SRSF1 (Serine/arginine-rich splicing factor 1) in Equus caballus

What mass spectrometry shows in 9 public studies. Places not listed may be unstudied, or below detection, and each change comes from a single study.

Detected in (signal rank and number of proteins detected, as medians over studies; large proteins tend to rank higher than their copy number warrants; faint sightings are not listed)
superficial digital flexor tendon [no. 270 of 4600 (1 study)]
common digital extensor tendon [no. 280 of 3800 (1 study)]
myofibroblasts [no. 270 of 3200 (1 study)]
deep digital flexor tendon [no. 320 of 3900 (1 study)]
endometrium [no. 290 of 2000 (1 study)]
articular cartilage [no. 360 of 3000 (1 study)]
dental pulp [no. 240 of 880 (1 study)]
yolk sac fluid [no. 340 of 660 (1 study)]
left atrium [no. 1100 of 3100 (3 studies, 960 to 1500)]
right atrium [no. 1300 of 3900 (2 studies, 1100 to 1500)]
right ventricle [no. 1400 of 4600 (1 study)]
left ventricle [no. 1500 of 3600 (2 studies, 1400 to 1600)]